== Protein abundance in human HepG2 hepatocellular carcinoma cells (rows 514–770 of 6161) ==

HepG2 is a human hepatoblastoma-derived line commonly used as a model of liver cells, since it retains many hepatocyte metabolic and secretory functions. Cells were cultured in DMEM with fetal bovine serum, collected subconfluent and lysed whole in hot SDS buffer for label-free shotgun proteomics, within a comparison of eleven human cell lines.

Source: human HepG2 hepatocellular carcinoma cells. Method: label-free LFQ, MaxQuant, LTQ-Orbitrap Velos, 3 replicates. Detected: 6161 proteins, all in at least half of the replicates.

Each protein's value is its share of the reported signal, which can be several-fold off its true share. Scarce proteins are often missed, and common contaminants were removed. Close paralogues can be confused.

Gene	Name	Abundance (%)
NSUN2	RNA cytosine C(5)-methyltransferase NSUN2	0.046
HNRNPD	Heterogeneous nuclear ribonucleoprotein D0	0.045
NONO	Non-POU domain-containing octamer-binding protein	0.045
BSG	Basigin	0.045
HNRNPUL2	Heterogeneous nuclear ribonucleoprotein U-like protein 2	0.045
SART3	Spliceosome associated factor 3, U4/U6 recycling protein	0.045
RBM12	RNA-binding protein 12	0.045
PRDX4	Peroxiredoxin-4	0.045
SF3B2	Splicing factor 3B subunit 2	0.045
YWHAH	14-3-3 protein eta	0.045
UTRN	Utrophin	0.045
LTA4H	Leukotriene A-4 hydrolase	0.045
PDXK	Pyridoxal kinase	0.045
PMPCA	Mitochondrial-processing peptidase subunit alpha	0.045
ANPEP	Aminopeptidase N	0.045
H2BC21	Histone H2B type 2-E	0.045
GK/GK3	Glycerol kinase	0.045
DDX18	ATP-dependent RNA helicase DDX18	0.044
TIMM44	Mitochondrial import inner membrane translocase subunit TIM44	0.044
S100P	Protein S100-P	0.044
EIF3L	Eukaryotic translation initiation factor 3 subunit L	0.044
HEXB	Beta-hexosaminidase subunit beta	0.044
HARS1	Histidine--tRNA ligase, cytoplasmic	0.044
PIPOX	Peroxisomal sarcosine oxidase	0.044
DDX3X	ATP-dependent RNA helicase DDX3X	0.044
ISOC1	Isochorismatase domain-containing protein 1	0.044
TRAP1	Heat shock protein 75 kDa, mitochondrial	0.044
VCL	Vinculin	0.043
MANF	Mesencephalic astrocyte-derived neurotrophic factor	0.043
MRPS9	Small ribosomal subunit protein uS9m	0.043
RAD23B	UV excision repair protein RAD23 homolog B	0.043
CHORDC1	Cysteine and histidine-rich domain-containing protein 1	0.043
CCDC47	PAT complex subunit CCDC47	0.043
RPS6	Small ribosomal subunit protein eS6	0.043
GTPBP4	GTP-binding protein 4	0.043
ACOX1	Peroxisomal acyl-coenzyme A oxidase 1	0.043
FSCN1	Fascin	0.042
NDUFS2	NADH dehydrogenase [ubiquinone] iron-sulfur protein 2, mitochondrial	0.042
FTH1	Ferritin heavy chain	0.042
ACSL1	Long-chain-fatty-acid--CoA ligase 1	0.042
MAPRE1	Microtubule-associated protein RP/EB family member 1	0.042
HDAC1	Histone deacetylase 1	0.042
BCAT1	Branched-chain-amino-acid aminotransferase, cytosolic	0.042
RPS28	Small ribosomal subunit protein eS28	0.042
MAN2A1	Alpha-mannosidase 2	0.042
SAE1	SUMO-activating enzyme subunit 1	0.042
ACOT1	Acyl-coenzyme A thioesterase 1	0.042
GTF2I	General transcription factor II-I	0.042
FH	Fumarate hydratase, mitochondrial	0.042
PLIN3	Perilipin-3	0.041
MTREX	Exosome RNA helicase MTR4	0.041
RPL7A	Large ribosomal subunit protein eL8	0.041
CRYZ	Quinone oxidoreductase	0.041
SORD	Sorbitol dehydrogenase	0.041
QSOX2	Sulfhydryl oxidase 2	0.041
ATAD3A	ATPase family AAA domain-containing protein 3A	0.041
RPS19	Small ribosomal subunit protein eS19	0.041
SRSF1	Serine/arginine-rich splicing factor 1	0.041
USP5	Ubiquitin carboxyl-terminal hydrolase 5	0.041
NDUFA9	NADH dehydrogenase [ubiquinone] 1 alpha subcomplex subunit 9, mitochondrial	0.04
ATP1B1	Sodium/potassium-transporting ATPase subunit beta-1	0.04
ATP1B3	Sodium/potassium-transporting ATPase subunit beta-3	0.04
HSPE1	10 kDa heat shock protein, mitochondrial	0.04
EIF3D	Eukaryotic translation initiation factor 3 subunit D	0.04
THOC6	THO complex subunit 6	0.04
HSD17B12	Very-long-chain 3-oxoacyl-CoA reductase	0.04
C3	Complement C3	0.04
VAT1	Synaptic vesicle membrane protein VAT-1 homolog	0.04
DNAJA2	DnaJ homolog subfamily A member 2	0.04
HUWE1	E3 ubiquitin-protein ligase HUWE1	0.04
EIF3J	Eukaryotic translation initiation factor 3 subunit J	0.04
NDUFA10	NADH dehydrogenase [ubiquinone] 1 alpha subcomplex subunit 10, mitochondrial	0.04
MRPL12	Large ribosomal subunit protein bL12m	0.04
TNPO1	Transportin-1	0.04
RUVBL2	RuvB-like 2	0.039
RPL12	Large ribosomal subunit protein uL11	0.039
SRP54	Signal recognition particle subunit SRP54	0.039
SEC23B	Protein transport protein Sec23B	0.039
PSMB3	Proteasome subunit beta type-3	0.039
IARS1	Isoleucine--tRNA ligase, cytoplasmic	0.039
ARCN1	Coatomer subunit delta	0.039
SNRNP70	U1 small nuclear ribonucleoprotein 70 kDa	0.039
LMAN2	Vesicular integral-membrane protein VIP36	0.039
PDCD6	Programmed cell death protein 6	0.039
ATP5PO	ATP synthase peripheral stalk subunit OSCP, mitochondrial	0.039
NAP1L4	Nucleosome assembly protein 1-like 4	0.039
C1QBP	Complement component 1 Q subcomponent-binding protein, mitochondrial	0.039
TOP1	DNA topoisomerase 1	0.039
RCN1	Reticulocalbin-1	0.039
GLO1	Lactoylglutathione lyase	0.038
GLRX3	Glutaredoxin-3	0.038
LAMC1	Laminin subunit gamma-1	0.038
PSMD12	26S proteasome non-ATPase regulatory subunit 12	0.038
SPR	Sepiapterin reductase	0.038
ABCD3	ATP-binding cassette sub-family D member 3	0.038
ITPA	Inosine triphosphate pyrophosphatase	0.038
PAH	Phenylalanine-4-hydroxylase	0.038
AKR7A2	Aflatoxin B1 aldehyde reductase member 2	0.038
ACSL5	Long-chain-fatty-acid--CoA ligase 5	0.038
SMC3	Structural maintenance of chromosomes protein 3	0.038
USO1	General vesicular transport factor p115	0.038
RPS17	Small ribosomal subunit protein eS17	0.038
AFG3L2	Mitochondrial inner membrane m-AAA protease component AFG3L2	0.038
PAPSS1	Bifunctional 3'-phosphoadenosine 5'-phosphosulfate synthase 1	0.038
NHERF1	Na(+)/H(+) exchange regulatory cofactor NHE-RF1	0.038
PGM3	Phosphoacetylglucosamine mutase	0.038
ACSL3	Fatty acid CoA ligase Acsl3	0.038
PRMT5	Protein arginine N-methyltransferase 5	0.038
PCBP2	Poly(rC)-binding protein 2	0.038
CYFIP1	Cytoplasmic FMR1-interacting protein 1	0.038
TPP2	Tripeptidyl-peptidase 2	0.037
SUCLG2	Succinate--CoA ligase [GDP-forming] subunit beta, mitochondrial	0.037
SSRP1	FACT complex subunit SSRP1	0.037
LGALS1	Galectin-1	0.037
ALG2	Alpha-1,3/1,6-mannosyltransferase ALG2	0.037
HSPA4L	Heat shock 70 kDa protein 4L	0.037
KHSRP	Far upstream element-binding protein 2	0.037
NUCB2	Nucleobindin-2	0.037
ENPP1	Ectonucleotide pyrophosphatase/phosphodiesterase family member 1	0.037
CKB	Creatine kinase B-type	0.037
EEF1B2	Elongation factor 1-beta	0.037
MCM6	DNA replication licensing factor MCM6	0.037
PPP1R7	Protein phosphatase 1 regulatory subunit 7	0.037
AK4	Adenylate kinase 4, mitochondrial	0.037
CHD4	Chromodomain-helicase-DNA-binding protein 4	0.037
NPC2	NPC intracellular cholesterol transporter 2	0.037
ADH4	All-trans-retinol dehydrogenase [NAD(+)] ADH4	0.037
ARPC2	Actin-related protein 2/3 complex subunit 2	0.037
TMEM43	Transmembrane protein 43	0.037
TOMM40	Mitochondrial import receptor subunit TOM40 homolog	0.037
EIF5	Eukaryotic translation initiation factor 5	0.037
SCARB2	Lysosome membrane protein 2	0.037
CTSA	Lysosomal protective protein	0.037
ERP44	Endoplasmic reticulum resident protein 44	0.037
VPS35	Vacuolar protein sorting-associated protein 35	0.036
DIAPH1	Protein diaphanous homolog 1	0.036
COG7	Conserved oligomeric Golgi complex subunit 7	0.036
EIF2S1	Eukaryotic translation initiation factor 2 subunit 1	0.036
AP1B1	AP-1 complex subunit beta-1	0.036
CUTA	Protein CutA	0.036
SCP2	Sterol carrier protein 2	0.036
SRP68	Signal recognition particle subunit SRP68	0.036
ABCB1	ATP-dependent translocase ABCB1	0.036
GSTM3	Glutathione S-transferase Mu 3	0.036
SF3B3	Splicing factor 3B subunit 3	0.036
ATP6V1H	V-type proton ATPase subunit H	0.036
FARSB	Phenylalanine--tRNA ligase beta subunit	0.036
ECH1	Delta(3,5)-Delta(2,4)-dienoyl-CoA isomerase, mitochondrial	0.036
RUVBL1	RuvB-like 1	0.036
NUP93	Nuclear pore complex protein Nup93	0.036
NADK2	NAD kinase 2, mitochondrial	0.036
GLOD4	Glyoxalase domain-containing protein 4	0.036
SMARCA5	SWI/SNF-related matrix-associated actin-dependent regulator of chromatin subfamily A member 5	0.036
CES2	Cocaine esterase	0.036
TCERG1	Transcription elongation regulator 1	0.035
PRPF19	Pre-mRNA-processing factor 19	0.035
USP39	Ubiquitin carboxyl-terminal hydrolase 39	0.035
RRS1	Ribosome biogenesis regulatory protein homolog	0.035
ECI2	Enoyl-CoA delta isomerase 2	0.035
NOC4L	Nucleolar complex protein 4 homolog	0.035
NDUFA5	NADH dehydrogenase [ubiquinone] 1 alpha subcomplex subunit 5	0.035
KTN1	Kinectin	0.035
CPOX	Oxygen-dependent coproporphyrinogen-III oxidase, mitochondrial	0.035
NDUFS1	NADH-ubiquinone oxidoreductase 75 kDa subunit, mitochondrial	0.035
SF3A1	Splicing factor 3A subunit 1	0.035
PSMA1	Proteasome subunit alpha type-1	0.035
HPRT1	Hypoxanthine-guanine phosphoribosyltransferase	0.035
AKR1A1	Aldo-keto reductase family 1 member A1	0.035
NAA15	N-alpha-acetyltransferase 15, NatA auxiliary subunit	0.035
MAT1A	S-adenosylmethionine synthase isoform type-1	0.035
STT3B	Dolichyl-diphosphooligosaccharide--protein glycosyltransferase subunit STT3B	0.035
PSMC6	26S proteasome regulatory subunit 10B	0.035
DPP3	Dipeptidyl peptidase 3	0.035
TRIP10	Cdc42-interacting protein 4	0.035
DAD1	Dolichyl-diphosphooligosaccharide--protein glycosyltransferase subunit DAD1	0.035
H1-0	Histone H1.0	0.035
RPL8	Large ribosomal subunit protein uL2	0.035
RPL23	Large ribosomal subunit protein uL14	0.035
EEF1E1	Eukaryotic translation elongation factor 1 epsilon-1	0.035
NAXE	NAD(P)H-hydrate epimerase	0.035
RPS25	Small ribosomal subunit protein eS25	0.035
DIS3	Exosome complex exonuclease RRP44	0.035
GLG1	Golgi apparatus protein 1	0.035
CAT	Catalase	0.034
HK2	Hexokinase-2	0.034
HADH	Hydroxyacyl-coenzyme A dehydrogenase, mitochondrial	0.034
DLAT	Dihydrolipoyllysine-residue acetyltransferase component of pyruvate dehydrogenase complex, mitochondrial	0.034
PNP	Purine nucleoside phosphorylase	0.034
RPL18	Large ribosomal subunit protein eL18	0.034
RNH1	Ribonuclease inhibitor	0.034
WDR12	Ribosome biogenesis protein WDR12	0.034
FDFT1	Squalene synthase	0.034
CAPZA1	F-actin-capping protein subunit alpha-1	0.034
DCTN1	Dynactin subunit 1	0.034
RPL11	Large ribosomal subunit protein uL5	0.034
SDF4	45 kDa calcium-binding protein	0.034
CYB5B	Cytochrome b5 type B	0.034
RO60	RNA-binding protein RO60	0.034
HPD	4-hydroxyphenylpyruvate dioxygenase	0.034
DEK	Protein DEK	0.034
PCNA	Proliferating cell nuclear antigen	0.034
TBL3	Transducin beta-like protein 3	0.033
TOMM34	Mitochondrial import receptor subunit TOM34	0.033
ACTR2	Actin-related protein 2	0.033
CKAP5	Cytoskeleton-associated protein 5	0.033
MIF	Macrophage migration inhibitory factor	0.033
ECPAS	Proteasome adapter and scaffold protein ECM29	0.033
PPP2R2A	Serine/threonine-protein phosphatase 2A 55 kDa regulatory subunit B alpha isoform	0.033
CYC1	Cytochrome c1, heme protein, mitochondrial	0.033
KPNA3	Importin subunit alpha-4	0.033
SUPT16H	FACT complex subunit SPT16	0.033
LGALS3BP	Galectin-3-binding protein	0.033
CUL2	Cullin-2	0.033
RBBP7	Histone-binding protein RBBP7	0.033
AKR1B10	Aldo-keto reductase family 1 member B10	0.033
TSN	Translin	0.033
CDC5L	Cell division cycle 5-like protein	0.033
DNAJA1	DnaJ homolog subfamily A member 1	0.033
EDC4	Enhancer of mRNA-decapping protein 4	0.032
AP1M1	AP-1 complex subunit mu-1	0.032
PNPT1	Polyribonucleotide nucleotidyltransferase 1, mitochondrial	0.032
MACF1	Microtubule-actin cross-linking factor 1, isoforms 1/2/3/4/5	0.032
IGF2BP3	Insulin-like growth factor 2 mRNA-binding protein 3	0.032
SF3A3	Splicing factor 3A subunit 3	0.032
FUBP1	Far upstream element-binding protein 1	0.032
ARL6IP5	PRA1 family protein 3	0.032
TARDBP	TAR DNA-binding protein 43	0.032
MDN1	Midasin	0.032
ARMT1	Damage-control phosphatase ARMT1	0.032
CPPED1	Serine/threonine-protein phosphatase CPPED1	0.032
HIBCH	3-hydroxyisobutyryl-CoA hydrolase, mitochondrial	0.032
ECHDC1	Ethylmalonyl-CoA decarboxylase	0.032
BCCIP	BRCA2 and CDKN1A-interacting protein	0.032
TXNL1	Thioredoxin-like protein 1	0.032
HNMT	Histamine N-methyltransferase	0.031
NUCB1	Nucleobindin-1	0.031
UBA2	SUMO-activating enzyme subunit 2	0.031
SRP72	Signal recognition particle subunit SRP72	0.031
WDR43	WD repeat-containing protein 43	0.031
USP11	Ubiquitin carboxyl-terminal hydrolase 11	0.031
HMGCS1	Hydroxymethylglutaryl-CoA synthase, cytoplasmic	0.031
ABCF1	ATP-binding cassette sub-family F member 1	0.031
GLDC	Glycine dehydrogenase (decarboxylating), mitochondrial	0.031
TSNAX	Translin-associated protein X	0.031
SLC25A1	Tricarboxylate transport protein, mitochondrial	0.031
UBE2V1	Ubiquitin-conjugating enzyme E2 variant 1	0.031
PCBP1	Poly(rC)-binding protein 1	0.031
OGFOD1	Prolyl 3-hydroxylase OGFOD1	0.031
GALNT2	Polypeptide N-acetylgalactosaminyltransferase 2	0.031
ALYREF	THO complex subunit 4	0.031
RPL19	Large ribosomal subunit protein eL19	0.031
GNL3	Guanine nucleotide-binding protein-like 3	0.031
MTHFD1L	Monofunctional C1-tetrahydrofolate synthase, mitochondrial	0.031
PREP	Prolyl endopeptidase	0.03
CUL3	Cullin-3	0.03
TRMT10C	tRNA methyltransferase 10 homolog C	0.03
HSPB1	Heat shock protein beta-1	0.03